**5'-nucleotidase ecto (NT5E), Sus scrofa [K7GSR6]**

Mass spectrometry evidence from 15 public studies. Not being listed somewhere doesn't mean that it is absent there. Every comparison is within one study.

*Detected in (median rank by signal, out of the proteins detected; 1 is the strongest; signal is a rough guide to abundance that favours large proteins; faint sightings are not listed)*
- anterior pituitary cells [#240 of 6400 (1 study)]
- proximal colon [#280 of 3500 (1 study)]
- cecum [#390 of 3500 (1 study)]
- small intestine submucosa [#320 of 1300 (1 study)]
- artery [#620 of 2100 (1 study)]
- vocal fold [#610 of 1600 (1 study)]
- caudate nucleus [#1200 of 5100 (1 study)]
- pancreas [#1500 of 6500 (2 studies, 1100 to 1900)]
- lung [#1400 of 4600 (1 study)]
- distal colon [#1200 of 3200 (1 study)]
- granulosa cells [#1400 of 3100 (1 study)]
- breast [#1200 of 2200 (1 study)]
- fermented sausage (Sus scrofa with Lactococcus lactis) [#1200 of 1900 (1 study)]
- cerebral cortex [#1900 of 4600 (1 study)]
- endometrium [#2200 of 5100 (1 study)]
- lung [#2600 of 6100 (1 study)]
- liver [#2500 of 5600 (1 study)]
- longissimus dorsi muscle [#2500 of 5100 (1 study)]
- jejunum [#2100 of 3500 (1 study)]
- right ventricle [#2900 of 5000 (1 study)]
- right atrium [#3000 of 5200 (1 study)]
- left atrium [#3000 of 5200 (1 study)]

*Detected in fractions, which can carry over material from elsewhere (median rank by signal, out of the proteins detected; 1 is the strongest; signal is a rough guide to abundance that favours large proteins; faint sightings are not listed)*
- artery, decellularized extracellular matrix [#660 of 2400 (1 study)]

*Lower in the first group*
- longissimus dorsi muscle of large-body Lijiang pigs | 6 months vs 0 months old, large-body Lijiang pigs | 1.9× (n=3)
- longissimus dorsi muscle of small-body Lijiang pigs | 6 months vs 0 months old, small-body Lijiang pigs | 3.3× (n=3)

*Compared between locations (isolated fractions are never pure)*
- gastrointestinal mucus of adult pig | jejunum vs proximal colon | 1.5× lower (n=3)